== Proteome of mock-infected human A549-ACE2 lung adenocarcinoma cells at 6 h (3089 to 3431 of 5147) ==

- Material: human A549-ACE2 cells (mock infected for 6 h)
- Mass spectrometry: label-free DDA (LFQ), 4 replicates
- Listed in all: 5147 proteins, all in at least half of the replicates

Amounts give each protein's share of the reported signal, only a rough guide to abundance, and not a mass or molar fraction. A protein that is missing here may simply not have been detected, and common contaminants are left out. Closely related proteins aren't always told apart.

Gene	Accession	Abundance (ppm)	Found in
PAWR	Q96IZ0	15	4/4
SMPD4	Q9NXE4	15	4/4
BRI3BP	Q8WY22	14	4/4
RPP38	P78345	14	4/4
DHPS	P49366	14	4/4
SDHC	Q99643	14	4/4
ARRB2	P32121	14	4/4
SNF8	Q96H20	14	4/4
BRD8	Q9H0E9	14	4/4
CLCC1	Q96S66	14	4/4
EGFR	P00533	14	4/4
CRELD2	Q6UXH1	14	4/4
EIF2B4	Q9UI10	14	4/4
LIMS1	P48059	14	4/4
FAM107B	Q9H098	14	4/4
USP47	Q96K76	14	4/4
ATAD2	Q6PL18	14	4/4
POLR3F	Q9H1D9	14	4/4
ALG6	Q9Y672	14	3/4
DNM1	Q05193	14	4/4
APIP	Q96GX9	14	3/4
SHMT1	P34896	14	4/4
PTK7	Q13308	14	4/4
WDR48	Q8TAF3	14	4/4
MRPS15	P82914	14	4/4
MTARC1	Q5VT66	14	4/4
RDH13	Q8NBN7	14	4/4
CENPF	P49454	14	4/4
NAGK	Q9UJ70	14	4/4
ERGIC3	Q9Y282	14	3/4
CCZ1/CCZ1B	P86791	14	4/4
ILVBL	A1L0T0	14	4/4
ZFYVE16	Q7Z3T8	14	4/4
CPSF4	O95639	14	4/4
PLK1	P53350	14	4/4
SBNO1	A3KN83	14	4/4
RBMS1	P29558	14	4/4
SNX17	Q15036	14	4/4
MMGT1	Q8N4V1	14	3/4
PTPRF	P10586	14	4/4
GMDS	O60547	14	4/4
LTN1	O94822	14	4/4
DPH1	Q9BZG8	14	4/4
GSK3B	P49841	14	4/4
BOD1L1	Q8NFC6	14	4/4
PPHLN1	Q8NEY8	14	4/4
WDR4	P57081	14	4/4
CHRAC1	Q9NRG0	14	4/4
LRRFIP2	Q9Y608	14	4/4
SEC24A	O95486	14	4/4
CHAMP1	Q96JM3	14	4/4
ACYP1	P07311	14	4/4
PINX1	Q96BK5	14	4/4
SEC62	Q99442	14	4/4
YJU2	Q9BW85	14	4/4
MRPL27	Q9P0M9	14	4/4
NLE1	Q9NVX2	14	4/4
HMMR	O75330	14	4/4
RRP36	Q96EU6	14	4/4
ERCC2	P18074	14	3/4
ADRM1	Q16186	14	4/4
TATDN1	Q6P1N9	14	4/4
AIDA	Q96BJ3	14	4/4
VPS33B	Q9H267	14	4/4
ASRGL1	Q7L266	14	4/4
MED4	Q9NPJ6	14	3/4
GRIPAP1	Q4V328	14	4/4
BCS1L	Q9Y276	14	3/4
PIK3C2A	O00443	14	4/4
TRIM65	Q6PJ69	14	4/4
NDUFS4	O43181	14	3/4
CREB1	P16220	14	4/4
SEC24D	O94855	14	4/4
INTS7	Q9NVH2	14	4/4
ATRX	P46100	14	4/4
NUDT12	Q9BQG2	14	4/4
SNTB2	Q13425	14	4/4
DNAJC3	Q13217	14	4/4
PAXBP1	Q9Y5B6	14	4/4
ABLIM1	O14639	14	3/4
CUX1	Q13948	13	4/4
TMCO1	Q9UM00	13	4/4
GPX8	Q8TED1	13	4/4
NIT1	Q86X76	13	4/4
GET4	Q7L5D6	13	4/4
SPAG7	O75391	13	4/4
POU2F1	P14859	13	4/4
RIMOC1	A6NDU8	13	4/4
NUSAP1	Q9BXS6	13	4/4
SMARCA1	P28370	13	4/4
MRPL22	Q9NWU5	13	4/4
ZC3H7A	Q8IWR0	13	4/4
SCAMP1	O15126	13	4/4
TOM1	O60784	13	4/4
ZC3HC1	Q86WB0	13	4/4
ORMDL2	Q53FV1	13	4/4
PATL1	Q86TB9	13	4/4
TPP1	O14773	13	4/4
LSM14B	Q9BX40	13	4/4
TPMT	P51580	13	4/4
ERC1	Q8IUD2	13	4/4
LEMD3	Q9Y2U8	13	4/4
ORC5	O43913	13	4/4
PHC2	Q8IXK0	13	4/4
CDKAL1	Q5VV42	13	4/4
OTUD6B	Q8N6M0	13	4/4
CDC42BPA	Q5VT25	13	3/4
MYO1E	Q12965	13	4/4
RAD23A	P54725	13	3/4
SMYD5	Q6GMV2	13	4/4
PCF11	O94913	13	4/4
VPS53	Q5VIR6	13	4/4
MKRN2	Q9H000	13	4/4
TRIM23	P36406	13	4/4
MYEF2	Q9P2K5	13	4/4
IRAK1	P51617	13	4/4
YEATS4	O95619	13	4/4
NUDT19	A8MXV4	13	4/4
KIF20A	O95235	13	4/4
TMED1	Q13445	13	4/4
SESN2	P58004	13	4/4
PI4KA	P42356	13	4/4
RNF126	Q9BV68	13	4/4
LCMT1	Q9UIC8	13	4/4
UBE2Q1	Q7Z7E8	13	4/4
LAMTOR2	Q9Y2Q5	13	4/4
CWC22	Q9HCG8	13	4/4
DCUN1D1	Q96GG9	13	4/4
SQOR	Q9Y6N5	13	4/4
THOC6	Q86W42	13	4/4
DNAJC10	Q8IXB1	13	4/4
MAPKAPK2	P49137	13	4/4
SPTLC2	O15270	13	4/4
TSPO	P30536	13	3/4
CAMK1	Q14012	13	4/4
ACOT9	Q9Y305	13	4/4
PDXP	Q96GD0	13	4/4
MEAK7	Q6P9B6	13	4/4
MT2A/MT1X/MT1G	P02795	13	4/4
MRPL24	Q96A35	13	4/4
SLC25A22	Q9H936	13	4/4
CD151	P48509	13	4/4
HIF1AN	Q9NWT6	13	3/4
XRCC4	Q13426	13	4/4
SUGP1	Q8IWZ8	13	4/4
PPP2R5E	Q16537	13	4/4
GOLPH3L	Q9H4A5	13	4/4
GLRX	P35754	13	4/4
POMP	Q9Y244	13	4/4
MAP2K4	P45985	13	4/4
YOD1	Q5VVQ6	13	4/4
STIM1	Q13586	13	4/4
GABARAP	O95166	13	3/4
PRXL2A	Q9BRX8	13	4/4
SCOC	Q9UIL1	13	2/4
RFK	Q969G6	13	4/4
ARL2BP	Q9Y2Y0	13	4/4
DIAPH2	O60879	12	3/4
SEL1L	Q9UBV2	12	4/4
TFB1M	Q8WVM0	12	4/4
GTF2E2	P29084	12	4/4
GATC	O43716	12	4/4
GEMIN6	Q8WXD5	12	4/4
ZNF622	Q969S3	12	4/4
SMAD2	Q15796	12	4/4
EED	O75530	12	4/4
PVR	P15151	12	4/4
CHEK1	O14757	12	4/4
USP16	Q9Y5T5	12	4/4
ALG8	Q9BVK2	12	4/4
GOLPH3	Q9H4A6	12	4/4
DNAJC17	Q9NVM6	12	4/4
CLPTM1L	Q96KA5	12	4/4
TARBP2	Q15633	12	4/4
ANAPC5	Q9UJX4	12	4/4
STAU2	Q9NUL3	12	4/4
ALDH1L2	Q3SY69	12	4/4
PANK4	Q9NVE7	12	4/4
GLDC	P23378	12	4/4
TTN	Q8WZ42	12	4/4
URM1	Q9BTM9	12	4/4
CDCA8	Q53HL2	12	4/4
MSH3	P20585	12	4/4
STAMBP	O95630	12	4/4
CHUK	O15111	12	3/4
LMAN2L	Q9H0V9	12	4/4
MOCS2	O96007	12	4/4
PPCS	Q9HAB8	12	4/4
SHOC2	Q9UQ13	12	4/4
DPM1	O60762	12	4/4
NEK7	Q8TDX7	12	3/4
GMPR2	Q9P2T1	12	4/4
RAD54L2	Q9Y4B4	12	3/4
ZNF428	Q96B54	12	4/4
POLR3D	P05423	12	4/4
SMARCAD1	Q9H4L7	12	4/4
RNMT	O43148	12	4/4
ZNHIT2	Q9UHR6	12	4/4
MRPL54	Q6P161	12	4/4
CRYZL1	O95825	12	4/4
NECAP1	Q8NC96	12	4/4
SH3KBP1	Q96B97	12	4/4
COG2	Q14746	12	4/4
FOXK2	Q01167	12	4/4
STAM2	O75886	12	4/4
CCDC59	Q9P031	12	4/4
HIRIP3	Q9BW71	12	4/4
PLCB3	Q01970	12	4/4
RPS19BP1	Q86WX3	12	4/4
YIPF5	Q969M3	12	4/4
MBOAT7	Q96N66	12	4/4
EMC3	Q9P0I2	12	4/4
SMN1	Q16637	12	4/4
CXADR	P78310	12	4/4
SMC6	Q96SB8	12	4/4
CPPED1	Q9BRF8	12	4/4
TMEM209	Q96SK2	12	4/4
PRPF39	Q86UA1	12	4/4
RSBN1L	Q6PCB5	12	4/4
USP28	Q96RU2	12	4/4
WDR55	Q9H6Y2	12	4/4
CEP97	Q8IW35	12	4/4
MRPL21	Q7Z2W9	12	4/4
IBA57	Q5T440	12	4/4
NCAPH2	Q6IBW4	12	4/4
ASAH1	Q13510	12	4/4
TOR3A	Q9H497	12	4/4
WIZ	O95785	12	4/4
BCOR	Q6W2J9	12	4/4
ABCB10	Q9NRK6	12	4/4
MVD	P53602	12	4/4
VTI1B	Q9UEU0	12	4/4
MRPS18A	Q9NVS2	12	4/4
KCTD5	Q9NXV2	12	4/4
NFU1	Q9UMS0	12	4/4
SKP2	Q13309	12	4/4
NARS2	Q96I59	12	4/4
CCNH	P51946	12	4/4
ETHE1	O95571	12	4/4
UBL7	Q96S82	12	4/4
RER1	O15258	12	3/4
PDIA5	Q14554	12	3/4
COA4	Q9NYJ1	11	4/4
PDZD11	Q5EBL8	11	4/4
BOD1	Q96IK1	11	4/4
SEPTIN10	Q9P0V9	11	4/4
PRKAB1	Q9Y478	11	4/4
VMP1	Q96GC9	11	4/4
GIT1	Q9Y2X7	11	4/4
NDUFS6	O75380	11	3/4
MRPL18	Q9H0U6	11	4/4
GON7	Q9BXV9	11	4/4
LUZP1	Q86V48	11	4/4
PCLAF	Q15004	11	4/4
RCC1L	Q96I51	11	4/4
RAB11B	Q15907	11	4/4
CERT1	Q9Y5P4	11	4/4
NDUFB7	P17568	11	4/4
UQCC2	Q9BRT2	11	4/4
CMC2	Q9NRP2	11	4/4
WASF2	Q9Y6W5	11	4/4
ATG7	O95352	11	4/4
NRBP1	Q9UHY1	11	4/4
SAMD4B	Q5PRF9	11	4/4
RBM5	P52756	11	4/4
TRAM1	Q15629	11	4/4
CDKN2AIPNL	Q96HQ2	11	4/4
SLC5A6	Q9Y289	11	4/4
TTC9C	Q8N5M4	11	4/4
SH3PXD2B	A1X283	11	4/4
RPUSD2	Q8IZ73	11	4/4
INTS1	Q8N201	11	4/4
DUSP12	Q9UNI6	11	4/4
ESS2	Q96DF8	11	4/4
FRG1	Q14331	11	4/4
SLC39A10	Q9ULF5	11	4/4
TBCC	Q15814	11	4/4
WDR6	Q9NNW5	11	4/4
AGTRAP	Q6RW13	11	4/4
CCDC51	Q96ER9	11	4/4
DCK	P27707	11	3/4
WASL	O00401	11	4/4
SEPHS2	Q99611	11	4/4
NAPG	Q99747	11	4/4
FSAF1	Q8NDD1	11	4/4
YAP1	P46937	11	4/4
AGO2	Q9UKV8	11	4/4
DCAKD	Q8WVC6	11	4/4
STEAP3	Q658P3	11	4/4
NDC80	O14777	11	4/4
SCLY	Q96I15	11	4/4
EHD2	Q9NZN4	11	4/4
MTMR1	Q13613	11	4/4
MICOS10	Q5TGZ0	11	4/4
BDH2	Q9BUT1	11	4/4
MTCH1	Q9NZJ7	11	4/4
RING1	Q06587	11	4/4
EMC4	Q5J8M3	11	4/4
CENPH	Q9H3R5	11	4/4
PAK1	Q13153	11	4/4
NME7	Q9Y5B8	11	4/4
RELCH	Q9P260	11	4/4
CDK2AP1/CDK2AP2	O14519	11	4/4
CCDC134	Q9H6E4	11	4/4
GLTP	Q9NZD2	11	4/4
BRD3	Q15059	11	4/4
PDE6D	O43924	11	4/4
RBX1	P62877	11	4/4
REEP4	Q9H6H4	11	4/4
UBXN4	Q92575	11	4/4
TMED8	Q6PL24	11	4/4
PIGT	Q969N2	11	4/4
PARD3	Q8TEW0	11	4/4
AKT1S1	Q96B36	11	4/4
PACSIN3	Q9UKS6	11	4/4
POLR3B	Q9NW08	11	4/4
LRWD1	Q9UFC0	11	4/4
RWDD1	Q9H446	11	4/4
HTATIP2	Q9BUP3	11	4/4
BUB1	O43683	11	4/4
MED29	Q9NX70	11	4/4
ELOVL5	Q9NYP7	11	4/4
MOB4	Q9Y3A3	11	3/4
LEMD2	Q8NC56	11	4/4
GPD1L	Q8N335	10	4/4
TRAPPC4	Q9Y296	10	4/4
AP1S2	P56377	10	4/4
RABIF	P47224	10	4/4
TRMT61A	Q96FX7	10	4/4
MICALL1	Q8N3F8	10	4/4
GNPAT	O15228	10	3/4
NPC1	O15118	10	4/4
PPP6C	O00743	10	3/4
MCRIP1	C9JLW8	10	4/4
MED27	Q6P2C8	10	4/4
GOLGA5	Q8TBA6	10	4/4
GALNT1	Q10472	10	4/4
DHRS7B	Q6IAN0	10	4/4
CD47	Q08722	10	4/4
UBE2H	P62256	10	4/4
MRPL42	Q9Y6G3	10	4/4
CDC42EP1	Q00587	10	4/4
SLC7A1	P30825	10	4/4